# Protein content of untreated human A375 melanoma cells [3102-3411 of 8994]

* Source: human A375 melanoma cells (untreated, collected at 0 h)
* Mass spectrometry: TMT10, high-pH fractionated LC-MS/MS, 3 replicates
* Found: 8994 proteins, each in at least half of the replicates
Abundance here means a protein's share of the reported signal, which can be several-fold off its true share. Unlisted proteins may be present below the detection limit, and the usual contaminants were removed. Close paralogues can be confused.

Gene	Protein name	Abundance (ppm)
ARMC8	Armadillo repeat-containing protein 8	57
CD46	Membrane cofactor protein	57
MTERF3	Transcription termination factor 3, mitochondrial	57
LEO1	RNA polymerase-associated protein LEO1	57
PAXBP1	PAX3- and PAX7-binding protein 1	57
SPOUT1	28S rRNA (uridine-N(3))-methyltransferase	57
LRWD1	Leucine-rich repeat and WD repeat-containing protein 1	57
ZGPAT	Zinc finger CCCH-type with G patch domain-containing protein	57
SLC4A2	Anion exchange protein 2	57
TAF2	Transcription initiation factor TFIID subunit 2	57
ALCAM	CD166 antigen	57
ACAD11	Acyl-CoA dehydrogenase family member 11	57
CHTF18	Chromosome transmission fidelity protein 18 homolog	57
ENO2	Gamma-enolase	57
CTDSPL2	CTD small phosphatase-like protein 2	57
NEPRO	Nucleolus and neural progenitor protein	57
SUN2	SUN domain-containing protein 2	57
TOLLIP	Toll-interacting protein	57
NARS2	Asparaginyl-tRNA synthetase	57
APP	Amyloid-beta precursor protein	57
QTRT1	Queuine tRNA-ribosyltransferase catalytic subunit 1	57
ECT2	Protein ECT2	56
FBXO22	F-box only protein 22	56
COX5B	Cytochrome c oxidase subunit 5B, mitochondrial	56
PSMF1	Proteasome inhibitor PI31 subunit	56
RWDD1	RWD domain-containing protein 1	56
GPX4	Phospholipid hydroperoxide glutathione peroxidase GPX4	56
PKP3	Plakophilin-3	56
INTS12	Integrator complex subunit 12	56
RUSF1	RUS family member 1	56
POLR1F	DNA-directed RNA polymerase I subunit RPA43	56
CASC3	Protein CASC3	56
GORASP2	Golgi reassembly-stacking protein 2	56
FMNL3	Formin-like protein 3	56
RBMS1	RNA-binding motif, single-stranded-interacting protein 1	56
RIPOR1	Rho family-interacting cell polarization regulator 1	56
RICTOR	Rapamycin-insensitive companion of mTOR	56
MAP1A	Microtubule-associated protein 1A	56
SPDL1	Protein Spindly	56
RPP30	Ribonuclease P protein subunit p30	56
ALDH4A1	Delta-1-pyrroline-5-carboxylate dehydrogenase, mitochondrial	56
EML3	Echinoderm microtubule-associated protein-like 3	56
NENF	Neudesin	56
MRPL9	Large ribosomal subunit protein bL9m	56
LRSAM1	E3 ubiquitin-protein ligase LRSAM1	56
ADPRS	ADP-ribosylhydrolase ARH3	56
NRBP1	Nuclear receptor-binding protein	56
CCDC51	Mitochondrial potassium channel	56
GUK1	Guanylate kinase	56
MRPL24	Large ribosomal subunit protein uL24m	56
VPS39	Vam6/Vps39-like protein	56
TM9SF1	Transmembrane 9 superfamily member 1	56
PPM1A	Protein phosphatase 1A	56
CDH13	Cadherin-13	56
WDCP	WD repeat and coiled-coil-containing protein	56
GRK2	Beta-adrenergic receptor kinase 1	56
TOE1	Target of EGR1 protein 1	55
SRSF11	Serine/arginine-rich splicing factor 11	55
NACC1	Nucleus accumbens-associated protein 1	55
CEP97	Centrosomal protein of 97 kDa	55
PYROXD1	Pyridine nucleotide-disulfide oxidoreductase domain-containing protein 1	55
FYCO1	FYVE and coiled-coil domain-containing protein 1	55
NELFE	Negative elongation factor E	55
PDIA5	Protein disulfide-isomerase A5	55
PIP5K1A	Phosphatidylinositol 4-phosphate 5-kinase type-1 alpha	55
ZMYM3	Zinc finger MYM-type protein 3	55
LYN	Tyrosine-protein kinase Lyn	55
GOLPH3	Golgi phosphoprotein 3	55
SLC25A12	Electrogenic aspartate/glutamate antiporter SLC25A12, mitochondrial	55
MORC2	ATPase MORC2	55
PSD3	PH and SEC7 domain-containing protein 3	55
PPP6R1	Serine/threonine-protein phosphatase 6 regulatory subunit 1	55
TMEM67	Meckelin	55
CHMP7	Charged multivesicular body protein 7	55
AK3	GTP:AMP phosphotransferase AK3, mitochondrial	55
RSBN1L	Lysine-specific demethylase RSBN1L	55
TNRC6B	Trinucleotide repeat-containing gene 6B protein	55
SNTB1	Beta-1-syntrophin	55
MRPS16	Small ribosomal subunit protein bS16m	55
NUP62	Nuclear pore glycoprotein p62	55
ATP6V1D	V-type proton ATPase subunit D	55
APPL2	DCC-interacting protein 13-beta	55
LGALS8	Galectin-8	55
MTPAP	Poly(A) RNA polymerase, mitochondrial	55
SNAPC4	snRNA-activating protein complex subunit 4	55
NEK9	Serine/threonine-protein kinase Nek9	55
IQGAP2	Ras GTPase-activating-like protein IQGAP2	55
FAR1	Fatty acyl-CoA reductase 1	55
AKAP11	A-kinase anchor protein 11	55
CLMN	Calmin	54
SPAG7	Sperm-associated antigen 7	54
GINS3	DNA replication complex GINS protein PSF3	54
SLC25A20	Mitochondrial carnitine/acylcarnitine carrier protein	54
MVB12A	Multivesicular body subunit 12A	54
HINT2	Adenosine 5'-monophosphoramidase HINT2	54
USP16	Ubiquitin carboxyl-terminal hydrolase 16	54
FTSJ1	tRNA (cytidine(32)/guanosine(34)-2'-O)-methyltransferase	54
JUNB	Transcription factor JunB	54
SEPHS1	Selenide, water dikinase 1	54
DNAJC19	Mitochondrial import inner membrane translocase subunit TIM14	54
NDRG1	Protein NDRG1	54
NCBP2	Nuclear cap-binding protein subunit 2	54
SETMAR	Histone-lysine N-methyltransferase SETMAR	54
RANBP6	Ran-binding protein 6	54
DCXR	L-xylulose reductase	54
IPO8	Importin-8	54
MED23	Mediator of RNA polymerase II transcription subunit 23	54
CETN2	Centrin-2	54
RNGTT	mRNA-capping enzyme	54
MPP7	MAGUK p55 subfamily member 7	54
PLEKHO2	Pleckstrin homology domain-containing family O member 2	54
RCC1L	RCC1-like G exchanging factor-like protein	54
ARL6IP5	PRA1 family protein 3	54
EPB41	Protein 4.1	54
PTCD1	Pentatricopeptide repeat-containing protein 1, mitochondrial	54
FAM98A	Protein FAM98A	54
IFT74	Intraflagellar transport protein 74 homolog	54
PHLDB1	Pleckstrin homology-like domain family B member 1	54
CCNH	Cyclin-H	54
RHOT1	Mitochondrial Rho GTPase 1	54
ADISSP	Adipose-secreted signaling protein	54
MCUR1	Mitochondrial calcium uniporter regulator 1	54
KIF13B	Kinesin-like protein KIF13B	54
VAT1L	Synaptic vesicle membrane protein VAT-1 homolog-like	54
SLC27A4	Long-chain fatty acid transport protein 4	54
ASAP1	Arf-GAP with SH3 domain, ANK repeat and PH domain-containing protein 1	54
FLOT2	Flotillin-2	54
NCOR2	Nuclear receptor corepressor 2	54
NFX1	Transcriptional repressor NF-X1	54
NDUFB7	NADH dehydrogenase [ubiquinone] 1 beta subcomplex subunit 7	53
KDSR	3-ketodihydrosphingosine reductase	53
PRKCI	Protein kinase C iota type	53
RBBP9	Serine hydrolase RBBP9	53
NCK1	SH2/SH3 adapter protein NCK1	53
CCDC92	Coiled-coil domain-containing protein 92	53
DDI2	Protein DDI1 homolog 2	53
ALDH2	Aldehyde dehydrogenase, mitochondrial	53
ADGRE5	Adhesion G protein-coupled receptor E5	53
TMEM11	Transmembrane protein 11, mitochondrial	53
CBFA2T2	Protein CBFA2T2	53
PAAF1	Proteasomal ATPase-associated factor 1	53
ZC2HC1A	Zinc finger C2HC domain-containing protein 1A	53
PTPRK	Receptor-type tyrosine-protein phosphatase kappa	53
RAD51	DNA repair protein RAD51 homolog 1	53
CDK13	Cyclin-dependent kinase 13	53
SYNJ2BP	Synaptojanin-2-binding protein	53
RIOK3	Serine/threonine-protein kinase RIO3	53
PLPBP	Pyridoxal phosphate homeostasis protein	53
HDHD5	Haloacid dehalogenase-like hydrolase domain-containing 5	53
MRPL27	Large ribosomal subunit protein bL27m	53
HSPG2	Basement membrane-specific heparan sulfate proteoglycan core protein	53
RAB11FIP1	Rab11 family-interacting protein 1	53
GPX8	Probable glutathione peroxidase 8	53
VPS50	Syndetin	53
TFB1M	Dimethyladenosine transferase 1, mitochondrial	53
UCKL1	Uridine-cytidine kinase-like 1	53
MED8	Mediator of RNA polymerase II transcription subunit 8	53
PCYT1A	Choline-phosphate cytidylyltransferase A	53
TMTC3	Protein O-mannosyl-transferase TMTC3	53
MAIP1	m-AAA protease-interacting protein 1, mitochondrial	53
MAPK3	Mitogen-activated protein kinase 3	53
PSPH	Phosphoserine phosphatase	53
VAMP7	Vesicle-associated membrane protein 7	53
NEDD4	E3 ubiquitin-protein ligase NEDD4	53
ABRAXAS2	BRISC complex subunit Abraxas 2	53
KYAT3	Kynurenine--oxoglutarate transaminase 3	53
SNX4	Sorting nexin-4	52
UCHL3	Ubiquitin carboxyl-terminal hydrolase isozyme L3	52
RRP36	Ribosomal RNA processing protein 36 homolog	52
MAEA	E3 ubiquitin-protein transferase MAEA	52
SSR4	Translocon-associated protein subunit delta	52
ERRFI1	ERBB receptor feedback inhibitor 1	52
PPP1CC	Serine/threonine-protein phosphatase PP1-gamma catalytic subunit	52
WRNIP1	ATPase WRNIP1	52
CRIP2	Cysteine-rich protein 2	52
FAU	Ubiquitin-like FUBI-ribosomal protein eS30 fusion protein	52
DHX32	Putative pre-mRNA-splicing factor ATP-dependent RNA helicase DHX32	52
ARAP1	Arf-GAP with Rho-GAP domain, ANK repeat and PH domain-containing protein 1	52
GPRIN1	G protein-regulated inducer of neurite outgrowth 1	52
RBM5	RNA-binding protein 5	52
ACTR8	Actin-related protein 8	52
RPF1	Ribosome production factor 1	52
RLIG1	RNA ligase 1	52
TRIM32	E3 ubiquitin-protein ligase TRIM32	52
PARD3	Partitioning defective 3 homolog	52
CLEC16A	Protein CLEC16A	52
SMAP2	Stromal membrane-associated protein 2	52
PITHD1	PITH domain-containing protein 1	52
STRIP1	Striatin-interacting protein 1	52
SH3BP1	SH3 domain-binding protein 1	52
KAT7	Histone acetyltransferase KAT7	52
SYNE1	Nesprin-1	52
M6PR	Cation-dependent mannose-6-phosphate receptor	52
QTRT2	Queuine tRNA-ribosyltransferase accessory subunit 2	52
PIN1	Peptidyl-prolyl cis-trans isomerase NIMA-interacting 1	52
ZBTB7A	Zinc finger and BTB domain-containing protein 7A	52
TRIP10	Cdc42-interacting protein 4	52
GNPAT	Dihydroxyacetone phosphate acyltransferase	52
ARID1B	AT-rich interactive domain-containing protein 1B	52
MRPL49	Large ribosomal subunit protein mL49	52
TSEN34	tRNA-splicing endonuclease subunit Sen34	52
NMI	N-myc-interactor	52
MACROH2A2	Core histone macro-H2A.2	52
OTUD6B	Deubiquitinase OTUD6B	52
POLR2L	DNA-directed RNA polymerases I, II, and III subunit RPABC5	52
SEPTIN8	Septin-8	52
DTD1	D-aminoacyl-tRNA deacylase 1	52
EEFSEC	Selenocysteine-specific elongation factor	51
DUS2	tRNA-dihydrouridine(20) synthase [NAD(P)+]-like	51
TRIP4	Activating signal cointegrator 1	51
RAB12	Ras-related protein Rab-12	51
PPIL2	RING-type E3 ubiquitin-protein ligase PPIL2	51
ATP5ME	ATP synthase F(0) complex subunit e, mitochondrial	51
MAN2B1	Lysosomal alpha-mannosidase	51
LSM12	Protein LSM12	51
PRKD2	Serine/threonine-protein kinase D2	51
KTI12	Protein KTI12 homolog	51
ARL2	ADP-ribosylation factor-like protein 2	51
DR1	Protein Dr1	51
MRPS30	Large ribosomal subunit protein mL65	51
NDE1	Nuclear distribution protein nudE homolog 1	51
CASP7	Caspase-7	51
DHX40	Probable ATP-dependent RNA helicase DHX40	51
ZNF609	Zinc finger protein 609	51
PIGK	GPI-anchor transamidase	51
GSPT2	Eukaryotic peptide chain release factor GTP-binding subunit ERF3B	51
LRRFIP2	Leucine-rich repeat flightless-interacting protein 2	51
ATP5PF	ATP synthase peripheral stalk subunit F6, mitochondrial	51
MRPL58	Large ribosomal subunit protein mL62	51
ACSF3	Malonate--CoA ligase ACSF3, mitochondrial	51
MRPL38	Large ribosomal subunit protein mL38	51
MAPK14	Mitogen-activated protein kinase 14	51
CALM3/CALM2/CALM1	Calmodulin-3	51
NT5C3A	Cytosolic 5'-nucleotidase 3A	51
GTF2E1	General transcription factor IIE subunit 1	51
INTS8	Integrator complex subunit 8	51
SNRPC	U1 small nuclear ribonucleoprotein C	51
FAM98B	Protein FAM98B	51
CENPE	Centromere-associated protein E	51
CORO1A	Coronin-1A	51
AURKB	Aurora kinase B	51
MCAT	Malonyl-CoA-acyl carrier protein transacylase, mitochondrial	51
MSTO1	Protein misato homolog 1	51
BRK1	Protein BRICK1	51
MKRN2	E3 ubiquitin-protein ligase makorin-2	51
PPIL3	Peptidyl-prolyl cis-trans isomerase-like 3	51
POLE3	DNA polymerase epsilon subunit 3	51
RIOK2	Serine/threonine-protein kinase RIO2	51
SGPL1	Sphingosine-1-phosphate lyase 1	51
BUD13	BUD13 homolog	51
POLD2	DNA polymerase delta subunit 2	51
ACSL5	Long-chain-fatty-acid--CoA ligase 5	50
KDM5C	Lysine-specific demethylase 5C	50
STX3	Syntaxin-3	50
CHID1	Chitinase domain-containing protein 1	50
LEMD2	LEM domain-containing protein 2	50
NUBP2	Cytosolic Fe-S cluster assembly factor NUBP2	50
ARHGEF10	Rho guanine nucleotide exchange factor 10	50
BBX	HMG box transcription factor BBX	50
DTL	Denticleless protein homolog	50
SF3B6	Splicing factor 3B subunit 6	50
CCNK	Cyclin-K	50
GOLIM4	Golgi integral membrane protein 4	50
NDUFS6	NADH dehydrogenase [ubiquinone] iron-sulfur protein 6, mitochondrial	50
EEF1E1	Eukaryotic translation elongation factor 1 epsilon-1	50
EPN1	Epsin-1	50
NOP9	Nucleolar protein 9	50
TUT7	Terminal uridylyltransferase 7	50
MORF4L2	Mortality factor 4-like protein 2	50
LIN7C	Protein lin-7 homolog C	50
ELL	RNA polymerase II elongation factor ELL	50
CACTIN	Splicing factor Cactin	50
CASP8	Caspase-8	50
FSAF1	40S small subunit processome assembly factor 1	50
EIF1	Eukaryotic translation initiation factor 1	50
TAF5	Transcription initiation factor TFIID subunit 5	50
ARFGAP3	ADP-ribosylation factor GTPase-activating protein 3	50
FTH1	Ferritin heavy chain	50
TRAPPC6B	Trafficking protein particle complex subunit 6B	50
ESPL1	Separin	50
SRCAP	Helicase SRCAP	50
MYO1D	Unconventional myosin-Id	50
TAB1	TGF-beta-activated kinase 1 and MAP3K7-binding protein 1	50
APIP	Methylthioribulose-1-phosphate dehydratase	50
MAP4K5	Mitogen-activated protein kinase kinase kinase kinase 5	50
AK4	Adenylate kinase 4, mitochondrial	50
CRACR2A	EF-hand calcium-binding domain-containing protein 4B	50
TOMM22	Mitochondrial import receptor subunit TOM22 homolog	50
SNX9	Sorting nexin-9	50
LSM6	U6 snRNA-associated Sm-like protein LSm6	49
BIN3	Bridging integrator 3	49
PNPO	Pyridoxine-5'-phosphate oxidase	49
CCDC43	Coiled-coil domain-containing protein 43	49
MRPL1	Large ribosomal subunit protein uL1m	49
SLC25A19	Mitochondrial thiamine pyrophosphate carrier	49
PLEKHA1	Pleckstrin homology domain-containing family A member 1	49
TCF25	Ribosome quality control complex subunit TCF25	49
PARP14	Protein mono-ADP-ribosyltransferase PARP14	49
METTL2B	tRNA N(3)-cytidine methyltransferase METTL2B	49
PI4KB	Phosphatidylinositol 4-kinase beta	49
GULP1	PTB domain-containing engulfment adapter protein 1	49
SPAST	Spastin	49
PDCD4	Programmed cell death protein 4	49
CWC25	Pre-mRNA-splicing factor CWC25 homolog	49
DBT	Lipoamide acyltransferase component of branched-chain alpha-keto acid dehydrogenase complex, mitochondrial	49
GMPR2	GMP reductase 2	49
SLX9	Ribosome biogenesis protein SLX9 homolog	49
BNIP1	Vesicle transport protein SEC20	49
USP3	Ubiquitin carboxyl-terminal hydrolase 3	49
CDCA2	Cell division cycle-associated protein 2	49